# RAB14, member RAS oncogene family (RAB14), Canis lupus [E2R0K4]

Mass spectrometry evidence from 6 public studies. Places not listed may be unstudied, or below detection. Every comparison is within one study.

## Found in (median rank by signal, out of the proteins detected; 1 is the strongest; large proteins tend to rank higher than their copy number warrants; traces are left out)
• endothelial colony-forming cells: no. 240 of 7200 (1 study)
• mammary tumor: no. 700 of 2000 (1 study)

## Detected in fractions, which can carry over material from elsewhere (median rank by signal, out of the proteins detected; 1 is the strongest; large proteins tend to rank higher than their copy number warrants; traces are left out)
• duodenum, mucus: no. 170 of 3300 (1 study)
• jejunum, mucus: no. 210 of 3500 (1 study)
• ileum, mucus: no. 220 of 3100 (1 study)
• distal colon, mucus: no. 240 of 3600 (1 study)
• proximal colon, mucus: no. 260 of 3200 (1 study)
• dog uterine stromal cells, extracellular vesicles: no. 240 of 2200 (1 study)
• cecum, mucus: no. 600 of 2700 (1 study)

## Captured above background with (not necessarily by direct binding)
• streptavidin pull-downs of APEX2 proximity-labelled proteins from MDCK-II cells | Pals1-APEX2-EGFP with H2O2 (0 min) vs no-peroxide control | quantified only in Pals1 0 min (n=3)

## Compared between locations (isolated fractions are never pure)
• pooled cerebrospinal fluid from dogs | SEC fraction 3 vs SEC fraction 5 | 4.5× higher (n=3)